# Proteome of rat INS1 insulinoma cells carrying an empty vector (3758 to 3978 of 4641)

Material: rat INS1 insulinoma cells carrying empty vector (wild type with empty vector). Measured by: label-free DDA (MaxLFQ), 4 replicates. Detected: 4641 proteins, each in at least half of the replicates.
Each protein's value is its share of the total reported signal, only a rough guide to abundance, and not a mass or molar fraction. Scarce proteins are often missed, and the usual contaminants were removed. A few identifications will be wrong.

| rank | gene | protein | share (ppm) |
| --- | --- | --- | --- |
| 3758 | Rabep2 | Rab GTPase-binding effector protein 2 | 6.9 |
| 3759 | Marcksl1 | MARCKS-related protein | 6.9 |
| 3760 | Limd2 | LIM domain-containing protein 2 | 6.8 |
| 3761 | Tomm6 |  | 6.8 |
| 3762 | Tacc1 | Transforming, acidic coiled-coil containing protein 1 | 6.8 |
| 3763 | Calb1 | Calbindin | 6.8 |
| 3764 | Rap2b | Ras-related protein Rap-2b | 6.8 |
| 3765 | Ttc27 | Tetratricopeptide repeat protein 27 | 6.8 |
| 3766 | Synj2bp | Synaptojanin-2-binding protein | 6.8 |
| 3767 | Lpin3 | phosphatidate phosphatase | 6.8 |
| 3768 | Cops7b | COP9 signalosome subunit 7B | 6.8 |
| 3769 | Dscc1 | Sister chromatid cohesion protein DCC1 | 6.7 |
| 3770 | S100a4 | Protein S100-A4 | 6.7 |
| 3771 | Slu7 | Pre-mRNA-splicing factor SLU7 | 6.7 |
| 3772 | Cenpf | Centromere protein F | 6.7 |
| 3773 | Stk26 | non-specific serine/threonine protein kinase | 6.7 |
| 3774 | Snx8 | Sorting nexin-8 | 6.7 |
| 3775 | Tmem30a | Cell cycle control protein 50A | 6.7 |
| 3776 | Nudt16l1 | Tudor-interacting repair regulator protein | 6.7 |
| 3777 | Trim5 | Tripartite motif-containing 5 | 6.7 |
| 3778 | Rpia | Ribose-5-phosphate isomerase | 6.7 |
| 3779 | Gatc | Glutamyl-tRNA(Gln) amidotransferase subunit C, mitochondrial | 6.7 |
| 3780 | Ten1 | TEN1 subunit of CST complex | 6.7 |
| 3781 | LOC100912478 | Vacuolar ATPase assembly integral membrane protein Vma21 | 6.7 |
| 3782 | Epn2 | Epsin-2 | 6.7 |
| 3783 | Frk | Tyrosine-protein kinase FRK | 6.7 |
| 3784 | Kntc1 | Kinetochore associated 1 | 6.6 |
| 3785 | Nop9 | NOP9 nucleolar protein | 6.6 |
| 3786 | Pggt1b | Geranylgeranyl transferase type-1 subunit beta | 6.6 |
| 3787 | Dync1i1 | Cytoplasmic dynein 1 intermediate chain 1 | 6.6 |
| 3788 | Hectd1 | E3 ubiquitin-protein ligase | 6.6 |
| 3789 | Isoc2b | Isochorismatase domain containing 2b | 6.6 |
| 3790 | Tmem214 | Transmembrane protein 214 | 6.6 |
| 3791 | Tmco3 | Transmembrane and coiled-coil domains 3 | 6.6 |
| 3792 | Efnb1 | Ephrin-B1 | 6.6 |
| 3793 | Pik3r4 | Phosphoinositide 3-kinase regulatory subunit 4 | 6.6 |
| 3794 | Lamtor4 | Ragulator complex protein LAMTOR4 | 6.6 |
| 3795 | A0A0G2JXG5 |  | 6.6 |
| 3796 | 4930438A08Rikl | Amine oxidase | 6.6 |
| 3797 | Sumf2 | Inactive C-alpha-formylglycine-generating enzyme 2 | 6.5 |
| 3798 | Git2 | ARF GTPase-activating protein GIT2 | 6.5 |
| 3799 | Dph5 | diphthine methyl ester synthase | 6.5 |
| 3800 | Coq3 | Ubiquinone biosynthesis O-methyltransferase, mitochondrial | 6.5 |
| 3801 | Dag1 | Dystroglycan 1 | 6.5 |
| 3802 | Apbb1 | Amyloid beta precursor protein binding family B member 1 | 6.5 |
| 3803 | Ift22 | Intraflagellar transport protein 22 homolog | 6.5 |
| 3804 | Anapc7 | Anaphase promoting complex subunit 7 | 6.5 |
| 3805 | Llph | Protein LLP homolog | 6.5 |
| 3806 | Chmp6 | Charged multivesicular body protein 6 | 6.5 |
| 3807 | Eps8 | Epidermal growth factor receptor kinase substrate 8 | 6.5 |
| 3808 | Fpgt | Fucose-1-phosphate guanylyltransferase | 6.5 |
| 3809 | Agfg2 | ArfGAP with FG repeats 2 | 6.5 |
| 3810 | Trappc5 | Trafficking protein particle complex subunit 5 | 6.5 |
| 3811 | Pkn2 | Serine/threonine-protein kinase N2 | 6.5 |
| 3812 | Ern1 | Serine/threonine-protein kinase/endoribonuclease IRE1 | 6.5 |
| 3813 | Tmem9 |  | 6.4 |
| 3814 | Ptcd1 | Pentatricopeptide repeat-containing protein 1, mitochondrial | 6.4 |
| 3815 | Mef2d | Myocyte-specific enhancer factor 2D | 6.4 |
| 3816 | Pex5 | Peroxisomal targeting signal 1 receptor | 6.4 |
| 3817 | Rsrc2 | Arginine/serine-rich coiled-coil protein 2 | 6.4 |
| 3818 | Ak4 | Adenylate kinase 4, mitochondrial | 6.4 |
| 3819 | Bckdhb | 2-oxoisovalerate dehydrogenase subunit beta, mitochondrial | 6.4 |
| 3820 | Tor3a | Torsin-3A | 6.4 |
| 3821 | Slc6a6 | Sodium- and chloride-dependent taurine transporter | 6.3 |
| 3822 | Phka1 | Phosphorylase b kinase regulatory subunit alpha, skeletal muscle isoform | 6.3 |
| 3823 | Commd10 | COMM domain containing 10 | 6.3 |
| 3824 | Sik3 | Serine/threonine-protein kinase SIK3 | 6.3 |
| 3825 | Frrs1 | Ferric-chelate reductase 1 | 6.3 |
| 3826 | Ppil3 | Peptidyl-prolyl cis-trans isomerase-like 3 | 6.3 |
| 3827 | Brat1 | Integrator complex assembly factor BRAT1 | 6.3 |
| 3828 | Arl10 |  | 6.3 |
| 3829 | Rpp25l |  | 6.2 |
| 3830 | Cep131 | Centrosomal protein 131 | 6.2 |
| 3831 | Atg5 | Autophagy protein 5 | 6.2 |
| 3832 | Zfand1 | AN1-type zinc finger protein 1 | 6.2 |
| 3833 | Wdr54 | WD repeat domain 54 | 6.2 |
| 3834 | Snx18 | Sorting nexin | 6.2 |
| 3835 | Golph3 | Golgi phosphoprotein 3 | 6.2 |
| 3836 | Chek2 |  | 6.2 |
| 3837 | Dennd11 | DENN domain-containing protein 11 | 6.2 |
| 3838 | Numbl | Numb-like protein | 6.2 |
| 3839 | Ythdc2 |  | 6.2 |
| 3840 | Aasdhppt | L-aminoadipate-semialdehyde dehydrogenase-phosphopantetheinyl transferase | 6.2 |
| 3841 | Wars2 | tryptophan--tRNA ligase | 6.2 |
| 3842 | Gins4 | DNA replication complex GINS protein SLD5 | 6.2 |
| 3843 | Bet1 | BET1 homolog | 6.2 |
| 3844 | Eri3 | ERI1 exoribonuclease family member 3 | 6.2 |
| 3845 | Dctpp1 | dCTP pyrophosphatase 1 | 6.1 |
| 3846 | Yrdc | Threonylcarbamoyl-AMP synthase | 6.1 |
| 3847 | Anks1a | Ankyrin repeat and SAM domain-containing protein 1A | 6.1 |
| 3848 | Asf1b |  | 6.1 |
| 3849 | Mnat1 |  | 6.1 |
| 3850 | Haus8 | HAUS augmin-like complex subunit 8 | 6.1 |
| 3851 | Mrpl55 | Mitochondrial ribosomal protein L55 | 6.1 |
| 3852 | Oxa1l | OXA1L, mitochondrial inner membrane protein | 6.1 |
| 3853 | Cyp20a1 | Cytochrome P450 20A1 | 6.1 |
| 3854 | Dck | Deoxycytidine kinase | 6.1 |
| 3855 | A0A0G2K763 |  | 6.1 |
| 3856 | Mt-nd1 | NADH-ubiquinone oxidoreductase chain 1 | 6.1 |
| 3857 | Ptprz1 | Receptor-type tyrosine-protein phosphatase zeta | 6.1 |
| 3858 | Tbpl1 | TATA box-binding protein-like 1 | 6.1 |
| 3859 | Wdfy3 | WD repeat and FYVE domain-containing protein 3 | 6.1 |
| 3860 | Fhip1b | FHF complex subunit HOOK-interacting protein 1B | 6.1 |
| 3861 | Hnf1a | Hepatocyte nuclear factor 1-alpha | 6.1 |
| 3862 | Ascl3 | TMEM9 domain family, member B | 6 |
| 3863 | Q6AY72 | UPF0449 protein C19orf25 homolog | 6 |
| 3864 | Sin3b |  | 6 |
| 3865 | Cpsf4 | Cleavage and polyadenylation specificity factor subunit 4 | 6 |
| 3866 | Lrrfip2 | Leucine-rich repeat flightless-interacting protein 2 | 6 |
| 3867 | Rasa1 | Ras GTPase-activating protein 1 | 6 |
| 3868 | Vps50 | Syndetin | 6 |
| 3869 | Nkiras2 | NF-kappa-B inhibitor-interacting Ras-like protein 2 | 6 |
| 3870 | Melk | Maternal embryonic leucine zipper kinase | 6 |
| 3871 | Chmp2a |  | 6 |
| 3872 | Comtd1 | Catechol-O-methyltransferase domain containing 1 | 6 |
| 3873 | Serinc1 | Serine incorporator 1 | 6 |
| 3874 | Knstrn | Small kinetochore-associated protein | 6 |
| 3875 | Ndc80 | Kinetochore protein NDC80 | 6 |
| 3876 | Cnot6l | poly(A)-specific ribonuclease | 6 |
| 3877 | Taf9b/Taf9 | Transcription initiation factor TFIID subunit 9B | 6 |
| 3878 | Camsap2 | Calmodulin-regulated spectrin-associated protein 2 | 5.9 |
| 3879 | Smpd1 | Sphingomyelin phosphodiesterase | 5.9 |
| 3880 | B4galt5 | Beta-1,4-galactosyltransferase 5 | 5.9 |
| 3881 | Baiap3 | BAI1-associated protein 3 | 5.9 |
| 3882 | Mrps12 | Small ribosomal subunit protein uS12m | 5.9 |
| 3883 | Dhrs4 | Dehydrogenase/reductase SDR family member 4 | 5.9 |
| 3884 | Dhx8 | ATP-dependent RNA helicase DHX8 | 5.9 |
| 3885 | Casp2 | Caspase-2 | 5.9 |
| 3886 | Timm17a | Mitochondrial import inner membrane translocase subunit Tim17-A | 5.8 |
| 3887 | Tmed5 | Transmembrane emp24 domain-containing protein 5 | 5.8 |
| 3888 | RGD1565048 |  | 5.8 |
| 3889 | Slx9 | SLX9 ribosome biogenesis factor | 5.8 |
| 3890 | Exosc2 | Exosome complex component RRP4 | 5.8 |
| 3891 | Mrpl53 | Large ribosomal subunit protein mL53 | 5.8 |
| 3892 | Vps35l | VPS35 endosomal protein-sorting factor-like | 5.8 |
| 3893 | Zfp330 | Zinc finger protein 330 | 5.8 |
| 3894 | Znf24 | Zinc finger protein 24 | 5.8 |
| 3895 | Mea1 | Male-enhanced antigen 1 | 5.8 |
| 3896 | Lhpp | Phospholysine phosphohistidine inorganic pyrophosphate phosphatase | 5.8 |
| 3897 | Polr1f | DNA-directed RNA polymerase subunit | 5.8 |
| 3898 | Arhgef2 | Rho guanine nucleotide exchange factor 2 | 5.8 |
| 3899 | Ube2j1 | Ubiquitin-conjugating enzyme E2, J1 | 5.8 |
| 3900 | Plpp1 | Phospholipid phosphatase 1 | 5.8 |
| 3901 | Taf5 | Transcription initiation factor TFIID subunit 5 | 5.7 |
| 3902 | Mocs2 | Molybdopterin synthase catalytic subunit | 5.7 |
| 3903 | Prmt9 | Protein arginine N-methyltransferase 9 | 5.7 |
| 3904 | Baat | Bile acid-CoA:amino acid N-acyltransferase | 5.7 |
| 3905 | Abcc8 | ATP-binding cassette sub-family C member 8 | 5.7 |
| 3906 | Nfxl1 | Nuclear transcription factor, X-box binding-like 1 | 5.7 |
| 3907 | Slc35e1 | Solute carrier family 35 member E1 | 5.7 |
| 3908 | Nck1 | NCK adaptor protein 1 | 5.7 |
| 3909 | Wdr81 | WD repeat-containing protein 81 | 5.7 |
| 3910 | P33monox | Putative monooxygenase p33MONOX | 5.7 |
| 3911 | Pih1d1 | PIH1 domain-containing protein 1 | 5.7 |
| 3912 | Fam3a | Fam3a protein | 5.7 |
| 3913 | Eif1b | Eukaryotic translation initiation factor 1B | 5.7 |
| 3914 | Tpgs1 | Tubulin polyglutamylase complex subunit 1 | 5.7 |
| 3915 | Tmem167a | Protein kish | 5.7 |
| 3916 | Qsox1 | Sulfhydryl oxidase 1 | 5.7 |
| 3917 | Hsdl2 | Hydroxysteroid dehydrogenase-like protein 2 | 5.7 |
| 3918 | Mcf2l | Guanine nucleotide exchange factor DBS | 5.6 |
| 3919 | Gstk1 | Glutathione S-transferase kappa 1 | 5.6 |
| 3920 | Ints5 | Integrator complex subunit 5 | 5.6 |
| 3921 | Psmb9 | Proteasome subunit beta type-9 | 5.6 |
| 3922 | Ogfod3 | 2-oxoglutarate and iron-dependent oxygenase domain-containing protein 3 | 5.6 |
| 3923 | Sorbs1 | Sorbin and SH3 domain containing 1 | 5.6 |
| 3924 | Nudt9 | ADP-ribose pyrophosphatase, mitochondrial | 5.6 |
| 3925 | Slc30a7 | Zinc transporter 7 | 5.6 |
| 3926 | Arhgap27 | Rho GTPase-activating protein 27 | 5.6 |
| 3927 | Naa35 | N-alpha-acetyltransferase 35, NatC auxiliary subunit | 5.6 |
| 3928 | Cc2d1a | Coiled-coil and C2 domain-containing protein 1A | 5.6 |
| 3929 | Poglut3 | Protein O-glucosyltransferase 3 | 5.6 |
| 3930 | Cst3 | Cystatin-C | 5.6 |
| 3931 | Tex264 |  | 5.6 |
| 3932 | Med28 | Mediator of RNA polymerase II transcription subunit 28 | 5.6 |
| 3933 | Ccdc25 | Coiled-coil domain-containing protein 25 | 5.6 |
| 3934 | Gtse1 | G-2 and S-phase expressed 1 | 5.6 |
| 3935 | Kif20b | Kinesin-like protein | 5.6 |
| 3936 | Vps37a |  | 5.5 |
| 3937 | Kifap3 | Kinesin-associated protein 3 | 5.5 |
| 3938 | Mmab | Metabolism of cobalamin associated B | 5.5 |
| 3939 | Arhgap12 | Rho GTPase-activating protein 12 | 5.5 |
| 3940 | Fads1 | Acyl-CoA (8-3)-desaturase | 5.5 |
| 3941 | Smpd2 | Sphingomyelin phosphodiesterase 2 | 5.5 |
| 3942 | Synrg | Synergin gamma | 5.5 |
| 3943 | Rmdn3 | Regulator of microtubule dynamics protein 3 | 5.5 |
| 3944 | Akap7 | A-kinase anchor protein 7 isoforms delta and gamma | 5.5 |
| 3945 | Tsc2 | Tuberin | 5.5 |
| 3946 | Cgn | Cingulin | 5.5 |
| 3947 | Exosc9 | Exosome complex component RRP45 | 5.5 |
| 3948 | Angel2 | Angel homolog 2 | 5.5 |
| 3949 | Cryba2 | Beta-crystallin A2 | 5.5 |
| 3950 | Rpp40 | Ribonuclease P protein subunit p40 | 5.5 |
| 3951 | Fbxo21 | F-box protein 21 | 5.5 |
| 3952 | Itln1 | Intelectin 1 | 5.5 |
| 3953 | Ndufaf3 | NADH dehydrogenase [ubiquinone] 1 alpha subcomplex assembly factor 3 | 5.5 |
| 3954 | Hcfc2 | Host cell factor 2 | 5.5 |
| 3955 | Nol3 | Nucleolar protein 3 | 5.5 |
| 3956 | Dnah12 | Dynein axonemal heavy chain 12 | 5.5 |
| 3957 | Bak1 |  | 5.5 |
| 3958 | Pom121 | Nuclear envelope pore membrane protein POM 121 | 5.4 |
| 3959 | Smdt1 |  | 5.4 |
| 3960 | Cnot10 | CCR4-NOT transcription complex subunit 10 | 5.4 |
| 3961 | Prkg2 | cGMP-dependent protein kinase 2 | 5.4 |
| 3962 | Zwilch | Protein zwilch | 5.4 |
| 3963 | Arl2 | ADP-ribosylation factor-like protein 2 | 5.4 |
| 3964 | Mllt11 | Protein AF1q | 5.4 |
| 3965 | Aktip | AKT-interacting protein | 5.4 |
| 3966 | Hdhd5 | Haloacid dehalogenase like hydrolase domain containing 5 | 5.4 |
| 3967 | Get1 | Guided entry of tail-anchored proteins factor 1 | 5.4 |
| 3968 | Aida | Axin interactor, dorsalization-associated protein | 5.4 |
| 3969 | Armt1 | Damage-control phosphatase ARMT1 | 5.3 |
| 3970 | Lactb | Serine beta-lactamase-like protein LACTB, mitochondrial | 5.3 |
| 3971 | Vps37b | VPS37B subunit of ESCRT-I | 5.3 |
| 3972 | Ncapg2 | Non-SMC condensin II complex, subunit G2 | 5.3 |
| 3973 | Akt2 | RAC-beta serine/threonine-protein kinase | 5.3 |
| 3974 | Trmt6 | tRNA (adenine(58)-N(1))-methyltransferase non-catalytic subunit TRM6 | 5.3 |
| 3975 | Vps33a | Vacuolar protein sorting-associated protein 33A | 5.3 |
| 3976 | Rpf1 | Ribosome production factor 1 | 5.3 |
| 3977 | Syngr2 | Synaptogyrin-2 | 5.3 |
| 3978 | Nudt19 | Acyl-coenzyme A diphosphatase NUDT19 | 5.3 |